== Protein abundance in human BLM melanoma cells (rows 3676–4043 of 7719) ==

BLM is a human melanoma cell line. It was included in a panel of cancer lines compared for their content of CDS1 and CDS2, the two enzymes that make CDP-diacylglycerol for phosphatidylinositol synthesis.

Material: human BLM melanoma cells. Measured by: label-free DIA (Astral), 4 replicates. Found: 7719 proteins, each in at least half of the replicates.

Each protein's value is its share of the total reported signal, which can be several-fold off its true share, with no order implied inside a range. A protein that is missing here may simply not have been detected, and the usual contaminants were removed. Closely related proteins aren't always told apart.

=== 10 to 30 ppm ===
- ABHD12 Lysophosphatidylserine lipase ABHD12
- ABRAXAS2 BRISC complex subunit Abraxas 2
- ABT1 Activator of basal transcription 1
- ACAA1 3-ketoacyl-CoA thiolase, peroxisomal
- ACAP2 Arf-GAP with coiled-coil, ANK repeat and PH domain-containing protein 2
- ACOX1 Peroxisomal acyl-coenzyme A oxidase 1
- ADAM10 Disintegrin and metalloproteinase domain-containing protein 10
- ADAMTS1 A disintegrin and metalloproteinase with thrombospondin motifs 1
- ADIPOR2 Adiponectin receptor protein 2
- AGO2 Protein argonaute-2
- AIDA Axin interactor, dorsalization-associated protein
- AKAP1 A-kinase anchor protein 1, mitochondrial
- AMOTL2 Angiomotin-like protein 2
- ANKRD13A Ankyrin repeat domain-containing protein 13A
- APLP2 Amyloid beta precursor like protein 2
- APOBEC3C DNA dC->dU-editing enzyme APOBEC-3C
- APOOL MICOS complex subunit MIC27
- ARAF Serine/threonine-protein kinase A-Raf
- ARHGEF17 Rho guanine nucleotide exchange factor 17
- ARL6IP6 ADP-ribosylation factor-like protein 6-interacting protein 6
- ARMC1 Armadillo repeat-containing protein 1
- ARRB2 Beta-arrestin-2
- ATAD2 ATPase family AAA domain-containing protein 2
- ATF6 Cyclic AMP-dependent transcription factor ATF-6 alpha
- ATG16L1 Autophagy-related protein 16-1
- ATG3 Ubiquitin-like-conjugating enzyme ATG3
- ATG9A Autophagy-related protein 9A
- ATP13A1 Endoplasmic reticulum transmembrane helix translocase
- ATP6AP2 Renin receptor
- ATR Serine/threonine-protein kinase ATR
- ATXN7L3B Ataxin-7-like protein 3B
- AURKAIP1 Small ribosomal subunit protein mS38
- AVL9 Late secretory pathway protein AVL9 homolog
- BAZ2A Bromodomain adjacent to zinc finger domain protein 2A
- BCAP29 B-cell receptor-associated protein 29
- BCL7A B-cell CLL/lymphoma 7 protein family member A
- BICC1 Protein bicaudal C homolog 1
- BIN3 Bridging integrator 3
- BIRC6 Dual E2 ubiquitin-conjugating enzyme/E3 ubiquitin-protein ligase BIRC6
- BOD1L1 Biorientation of chromosomes in cell division protein 1-like 1
- BTRC/FBXW11 F-box/WD repeat-containing protein 1A
- CACNA2D1 Voltage-dependent calcium channel subunit alpha-2/delta-1
- CAMK2D Calcium/calmodulin-dependent protein kinase type II subunit delta
- CANT1 Soluble calcium-activated nucleotidase 1
- CAPN13 Calpain-13
- CAPN7 Calpain-7
- CASC3 Protein CASC3
- CASP4 Caspase-4
- CBL E3 ubiquitin-protein ligase CBL
- CC2D1A Coiled-coil and C2 domain-containing protein 1A
- CCNH Cyclin-H
- CCS Copper chaperone for superoxide dismutase
- CD320 CD320 antigen
- CDC42BPB Serine/threonine-protein kinase MRCK beta
- CDCA2 Cell division cycle-associated protein 2
- CDK5RAP1 Mitochondrial tRNA methylthiotransferase CDK5RAP1
- CDK5RAP3 CDK5 regulatory subunit-associated protein 3
- CENPE Centromere-associated protein E
- CENPF Centromere protein F
- CEP131 Centrosomal protein of 131 kDa
- CEP250 Centrosome-associated protein CEP250
- CEP43 Centrosomal protein 43
- CEP97 Centrosomal protein of 97 kDa
- CHKA Choline kinase alpha
- CHMP7 Charged multivesicular body protein 7
- CIAO2A Cytosolic iron-sulfur assembly component 2A
- CIC Protein capicua homolog
- CLMN Calmin
- CNOT9 CCR4-NOT transcription complex subunit 9
- COL6A1 Collagen alpha-1(VI) chain
- COMMD1 COMM domain-containing protein 1
- COMMD10 COMM domain-containing protein 10
- COQ9 Ubiquinone biosynthesis protein COQ9, mitochondrial
- CORO7 Coronin-7
- CPSF4 Cleavage and polyadenylation specificity factor subunit 4
- CPTP Ceramide-1-phosphate transfer protein
- CRYBG3 Very large A-kinase anchor protein
- CSNK1G3/CSNK1G1/CSNK1G2 Casein kinase I isoform gamma-3
- CSPG4 Chondroitin sulfate proteoglycan 4
- CT55 Cancer/testis antigen 55
- CTTNBP2NL CTTNBP2 N-terminal-like protein
- DAPK3 Death-associated protein kinase 3
- DCAF8 DDB1- and CUL4-associated factor 8
- DCP1A mRNA-decapping enzyme 1A
- DDA1 DET1- and DDB1-associated protein 1
- DDR2 Discoidin domain-containing receptor 2
- DDX28 Probable ATP-dependent RNA helicase DDX28
- DERPC Decreased expression in renal and prostate cancer protein
- DHPS Deoxyhypusine synthase
- DHX57 Putative ATP-dependent RNA helicase DHX57
- DIABLO Diablo IAP-binding mitochondrial protein
- DLGAP4 Disks large-associated protein 4
- DMTN Dematin
- DNAJB4 DnaJ homolog subfamily B member 4
- DNTTIP1 Deoxynucleotidyltransferase terminal-interacting protein 1
- DPCD Protein DPCD
- DPF2 Zinc finger protein ubi-d4
- DPM3 Dolichol-phosphate mannosyltransferase subunit 3
- DUS2 tRNA-dihydrouridine(20) synthase [NAD(P)+]-like
- EEF2K Eukaryotic elongation factor 2 kinase
- EGLN1 Egl nine homolog 1
- EIPR1 EARP and GARP complex-interacting protein 1
- ELMO2 Engulfment and cell motility protein 2
- ERRFI1 ERBB receptor feedback inhibitor 1
- ESYT2 Extended synaptotagmin-2
- EXOC7 Exocyst complex component 7
- FAM91A1 Protein FAM91A1
- FANCD2 Fanconi anemia group D2 protein
- FLAD1 FAD synthase
- FN1 Fibronectin
- FNTA Protein farnesyltransferase/geranylgeranyltransferase type-1 subunit alpha
- FNTB Protein farnesyltransferase subunit beta
- FPGS Folylpolyglutamate synthase, mitochondrial
- FYCO1 FYVE and coiled-coil domain-containing protein 1
- GAN Gigaxonin
- GCAT 2-amino-3-ketobutyrate coenzyme A ligase, mitochondrial
- GEMIN6 Gem-associated protein 6
- GGA1 ADP-ribosylation factor-binding protein GGA1
- GINS2 DNA replication complex GINS protein PSF2
- GMDS GDP-mannose 4,6 dehydratase
- GMNN Geminin
- GNL1 Guanine nucleotide-binding protein-like 1
- GOLGA1 Golgin subfamily A member 1
- GPATCH11 G patch domain-containing protein 11
- GPN1 GPN-loop GTPase 1
- GPX1 Glutathione peroxidase 1
- GRIPAP1 GRIP1-associated protein 1
- GRPEL2 GrpE protein homolog 2, mitochondrial
- GUF1 Translation factor GUF1, mitochondrial
- GULP1 PTB domain-containing engulfment adapter protein 1
- HELLS Lymphoid-specific helicase
- HMCES Abasic site processing protein HMCES
- HMG20A High mobility group protein 20A
- HSDL1 Inactive hydroxysteroid dehydrogenase-like protein 1
- IDE Insulin-degrading enzyme
- IFT25 Intraflagellar transport protein 25 homolog
- INTS11 Integrator complex subunit 11
- INTS12 Integrator complex subunit 12
- IPO13 Importin-13
- IRF2 Interferon regulatory factor 2
- ISCA1 Iron-sulfur cluster assembly 1 homolog, mitochondrial
- JMJD1C Probable JmjC domain-containing histone demethylation protein 2C
- KANK2 KN motif and ankyrin repeat domain-containing protein 2
- KCTD10 BTB/POZ domain-containing adapter for CUL3-mediated RhoA degradation protein 3
- KIF22 Kinesin-like protein KIF22
- KIF3B Kinesin-like protein KIF3B
- KNOP1 Lysine-rich nucleolar protein 1
- KYAT3 Kynurenine--oxoglutarate transaminase 3
- LACTB Serine beta-lactamase-like protein LACTB, mitochondrial
- LAGE3 EKC/KEOPS complex subunit LAGE3
- LENG1 Leukocyte receptor cluster member 1
- LEO1 RNA polymerase-associated protein LEO1
- LIMCH1 LIM and calponin homology domains-containing protein 1
- LPCAT1 Lysophosphatidylcholine acyltransferase 1
- LRCH1 Leucine-rich repeat and calponin homology domain-containing protein 1
- LRCH3 DISP complex protein LRCH3
- LRRC42 Leucine-rich repeat-containing protein 42
- LRRC57 Leucine-rich repeat-containing protein 57
- LRRC7 Leucine-rich repeat-containing protein 7
- LRWD1 Leucine-rich repeat and WD repeat-containing protein 1
- MAGEA2/MAGEA6 Melanoma-associated antigen 2
- MAN1B1 Endoplasmic reticulum mannosyl-oligosaccharide 1,2-alpha-mannosidase
- MAP3K2 Mitogen-activated protein kinase kinase kinase 2
- MAP3K7 Mitogen-activated protein kinase kinase kinase 7
- MAP4K4 Mitogen-activated protein kinase kinase kinase kinase 4
- MARK2 Serine/threonine-protein kinase MARK2
- MCCC1 Methylcrotonoyl-CoA carboxylase subunit alpha, mitochondrial
- MEAF6 Chromatin modification-related protein MEAF6
- MECP2 Methyl-CpG-binding protein 2
- MECR Enoyl-[acyl-carrier-protein] reductase, mitochondrial
- MED1 Mediator of RNA polymerase II transcription subunit 1
- MED17 Mediator of RNA polymerase II transcription subunit 17
- MED18 Mediator of RNA polymerase II transcription subunit 18
- METTL16 RNA N(6)-adenosine-methyltransferase METTL16
- METTL3 N(6)-adenosine-methyltransferase catalytic subunit METTL3
- MICAL2 [F-actin]-monooxygenase MICAL2
- MICALL1 MICAL-like protein 1
- MICOS10 MICOS complex subunit MIC10
- MICOS13 MICOS complex subunit MIC13
- MICU2 Calcium uptake protein 2, mitochondrial
- MIDEAS Mitotic deacetylase-associated SANT domain protein
- MINPP1 Multiple inositol polyphosphate phosphatase 1
- MIPEP Mitochondrial intermediate peptidase
- MLLT1 Protein ENL
- MLST8 Target of rapamycin complex subunit LST8
- MORC2 ATPase MORC2
- MOV10 Helicase MOV-10
- MPC2 Mitochondrial pyruvate carrier 2
- MRFAP1 MORF4 family-associated protein 1
- MRI1 Methylthioribose-1-phosphate isomerase
- MRPL33 Large ribosomal subunit protein bL33m
- MSTO1 Protein misato homolog 1
- MT-ND4 NADH-ubiquinone oxidoreductase chain 4
- MT-ND5 NADH-ubiquinone oxidoreductase chain 5
- MTA1 Metastasis-associated protein MTA1
- MTCL1 Microtubule cross-linking factor 1
- MTCL2 Microtubule cross-linking factor 2
- MTHFS 5-formyltetrahydrofolate cyclo-ligase
- MTMR2 Phosphatidylinositol-3,5-bisphosphate 3-phosphatase MTMR2
- MTRR Methionine synthase reductase
- MYL6B Myosin light chain 6B
- MYO5A Unconventional myosin-Va
- NAT14 Probable N-acetyltransferase 14
- NECTIN2 Nectin-2
- NFKB2 Nuclear factor NF-kappa-B p100 subunit
- NIPBL Nipped-B-like protein
- NIPSNAP1 Protein NipSnap homolog 1
- NISCH Nischarin
- NMI N-myc-interactor
- NMRAL1 NmrA-like family domain-containing protein 1
- NMT2 Glycylpeptide N-tetradecanoyltransferase 2
- NOL8 Nucleolar protein 8
- NOP9 Nucleolar protein 9
- NPTN Neuroplastin
- NR2C2 Nuclear receptor subfamily 2 group C member 2
- NR2C2AP Nuclear receptor 2C2-associated protein
- NRM Nurim
- NSD2 Histone-lysine N-methyltransferase NSD2
- NTPCR Cancer-related nucleoside-triphosphatase
- OCC1 Overexpressed in colon carcinoma 1 protein
- OSBPL6 Oxysterol-binding protein-related protein 6
- OSBPL8 Oxysterol-binding protein-related protein 8
- PARP14 Protein mono-ADP-ribosyltransferase PARP14
- PCBD2 Pterin-4-alpha-carbinolamine dehydratase 2
- PDCD4 Programmed cell death protein 4
- PET100 Protein PET100 homolog, mitochondrial
- PFKFB3 6-phosphofructo-2-kinase/fructose-2,6-bisphosphatase 3
- PHC2 Polyhomeotic-like protein 2
- PHF3 PHD finger protein 3
- PHKB Phosphorylase b kinase regulatory subunit beta
- PHKG2 Phosphorylase b kinase gamma catalytic chain, liver/testis isoform
- PHLDB2 Pleckstrin homology-like domain family B member 2
- PIEZO1 Piezo-type mechanosensitive ion channel component 1
- PIMREG Protein PIMREG
- PKLR Pyruvate kinase PKLR
- PLSCR1 Phospholipid scramblase 1
- PM20D2 Xaa-Arg dipeptidase
- PNKP Bifunctional polynucleotide phosphatase/kinase
- POGLUT1 Protein O-glucosyltransferase 1
- POLR1E DNA-directed RNA polymerase I subunit RPA49
- POLR3G DNA-directed RNA polymerase III subunit RPC7
- PPFIA1 Liprin-alpha-1
- PPP3CB Serine/threonine-protein phosphatase 2B catalytic subunit beta isoform
- PRKCD Protein kinase C delta type
- PRPF18 Pre-mRNA-splicing factor 18
- PRPF39 Pre-mRNA-processing factor 39
- PRPSAP1 Phosphoribosyl pyrophosphate synthase-associated protein 1
- PTCD1 Pentatricopeptide repeat-containing protein 1, mitochondrial
- PTER N-acetyltaurine hydrolase
- PTGR2 Prostaglandin reductase 2
- PTK2 Focal adhesion kinase 1
- PTPN12 Tyrosine-protein phosphatase non-receptor type 12
- PTPRF Receptor-type tyrosine-protein phosphatase F
- PTRHD1 Putative peptidyl-tRNA hydrolase PTRHD1
- PUM2 Pumilio homolog 2
- PXDN Peroxidasin homolog
- RAB11FIP5 Rab11 family-interacting protein 5
- RABAC1 Prenylated Rab acceptor protein 1
- RABEP2 Rab GTPase-binding effector protein 2
- RABGGTA Geranylgeranyl transferase type-2 subunit alpha
- RAD51C DNA repair protein RAD51 homolog 3
- RANBP9 Ran-binding protein 9
- RCC1L RCC1-like G exchanging factor-like protein
- RLIG1 RNA ligase 1
- RNF113A E3 ubiquitin-protein ligase RNF113A
- RNF14 E3 ubiquitin-protein ligase RNF14
- RNF213 E3 ubiquitin-protein ligase RNF213
- RP9 Retinitis pigmentosa 9 protein
- RPRD2 Regulation of nuclear pre-mRNA domain-containing protein 2
- RPTOR Regulatory-associated protein of mTOR
- RPUSD2 Pseudouridylate synthase RPUSD2
- RSU1 Ras suppressor protein 1
- RTN1 Reticulon-1
- RUNX1 Runt-related transcription factor 1
- SCFD2 Sec1 family domain-containing protein 2
- SDE2 Splicing regulator SDE2
- SELENOT Thioredoxin reductase-like selenoprotein T
- SETD3 Actin-histidine N-methyltransferase
- SH3BP4 SH3 domain-binding protein 4
- SHROOM1 Protein Shroom1
- SIL1 Nucleotide exchange factor SIL1
- SIRT1 NAD-dependent protein deacetylase sirtuin-1
- SLC25A19 Mitochondrial thiamine pyrophosphate carrier
- SLC31A1 High affinity copper uptake protein 1
- SLC35F2 Solute carrier family 35 member F2
- SLC7A6OS Probable RNA polymerase II nuclear localization protein SLC7A6OS
- SMARCAL1 SWI/SNF-related matrix-associated actin-dependent regulator of chromatin subfamily A-like protein 1
- SMARCD1 SWI/SNF-related matrix-associated actin-dependent regulator of chromatin subfamily D member 1
- SNF8 Vacuolar-sorting protein SNF8
- SNRNP27 U4/U6.U5 small nuclear ribonucleoprotein 27 kDa protein
- SNX8 Sorting nexin-8
- SPAG9 C-Jun-amino-terminal kinase-interacting protein 4
- SRGAP2 SLIT-ROBO Rho GTPase-activating protein 2
- SSR3 Translocon-associated protein subunit gamma
- STARD13 StAR-related lipid transfer protein 13
- STAT5A/STAT5B Signal transducer and activator of transcription 5A
- STC2 Stanniocalcin-2
- STX18 Syntaxin-18
- STX3 Syntaxin-3
- SYNE2 Nesprin-2
- SYNE3 Nesprin-3
- SYNM Synemin
- TAB1 TGF-beta-activated kinase 1 and MAP3K7-binding protein 1
- TAF10 Transcription initiation factor TFIID subunit 10
- TAF6L TAF6-like RNA polymerase II p300/CBP-associated factor-associated factor 65 kDa subunit 6L
- TBC1D4 TBC1 domain family member 4
- TBK1 Serine/threonine-protein kinase TBK1
- TCF25 Ribosome quality control complex subunit TCF25
- TDP1 Tyrosyl-DNA phosphodiesterase 1
- TEX264 Testis-expressed protein 264
- TFB1M Dimethyladenosine transferase 1, mitochondrial
- THOC6 THO complex subunit 6
- TIA1 Cytotoxic granule associated RNA binding protein TIA1
- TLE4/TLE1 Transducin-like enhancer protein 4
- TMBIM6 Bax inhibitor 1
- TMEM223 Transmembrane protein 223
- TMTC3 Protein O-mannosyl-transferase TMTC3
- TMX4 Thioredoxin-related transmembrane protein 4
- TOM1L1 TOM1-like protein 1
- TOM1L2 TOM1-like protein 2
- TP53 Cellular tumor antigen p53
- TP53I3 Quinone oxidoreductase PIG3
- TRABD TraB domain-containing protein
- TRAFD1 TRAF-type zinc finger domain-containing protein 1
- TRAPPC1 Trafficking protein particle complex subunit 1
- TRAPPC8 Trafficking protein particle complex subunit 8
- TRIM56 E3 ubiquitin-protein ligase TRIM56
- TRIO Triple functional domain protein
- TRMT2A tRNA (uracil-5-)-methyltransferase homolog A
- TSEN15 tRNA-splicing endonuclease subunit Sen15
- TSPAN6 Tetraspanin-6
- TST Thiosulfate sulfurtransferase
- TUFT1 Tuftelin
- TWSG1 Twisted gastrulation protein homolog 1
- TXNL4A Thioredoxin-like protein 4A
- UAP1L1 UDP-N-acetylhexosamine pyrophosphorylase-like protein 1
- UBE2E2 Ubiquitin-conjugating enzyme E2 E2
- UBE3C Ubiquitin-protein ligase E3C
- UFSP2 Ufm1-specific protease 2
- UHRF2 E3 ubiquitin-protein ligase UHRF2
- UPP1 Uridine phosphorylase 1
- URM1 Ubiquitin-related modifier 1
- USP16 Ubiquitin carboxyl-terminal hydrolase 16
- USP34 Ubiquitin carboxyl-terminal hydrolase 34
- USP48 Ubiquitin carboxyl-terminal hydrolase 48
- USP8 Ubiquitin carboxyl-terminal hydrolase 8
- UTP25 U3 small nucleolar RNA-associated protein 25 homolog
- UXT Protein UXT
- VAV2 Guanine nucleotide exchange factor VAV2
- VTI1A Vesicle transport through interaction with t-SNAREs homolog 1A
- WARS2 Tryptophan--tRNA ligase, mitochondrial
- WASH2P/WASH3P WAS protein family homolog 2
- WASL Actin nucleation-promoting factor WASL
- WBP4 WW domain-binding protein 4
- WDR62 WD repeat-containing protein 62
- WDR70 WD repeat-containing protein 70
- YJU2 Splicing factor YJU2
- YY1 Transcriptional repressor protein YY1
- ZBTB1 Zinc finger and BTB domain-containing protein 1
- ZCCHC9 Zinc finger CCHC domain-containing protein 9
- ZFAND6 AN1-type zinc finger protein 6
- ZFPL1 Zinc finger protein-like 1
- ZMYM4 Zinc finger MYM-type protein 4
- ZNF148 Zinc finger protein 148
- ZNF346 Zinc finger protein 346
- ZNF771 Zinc finger protein 771
- ZNHIT6 Box C/D snoRNA protein 1
- ZWINT Outer kinetochore KNL1 complex subunit ZWINT